Title: NCU07402 Pyridoxal reductase in Neurospora crassa

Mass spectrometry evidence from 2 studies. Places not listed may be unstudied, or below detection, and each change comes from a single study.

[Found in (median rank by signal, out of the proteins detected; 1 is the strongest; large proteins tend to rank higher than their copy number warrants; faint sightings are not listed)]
- cultured cells  rank 1700 of 3600 (1 study)
- conidia  rank 1700 of 3600 (1 study)
- mycelium  rank 2000 of 3600 (1 study)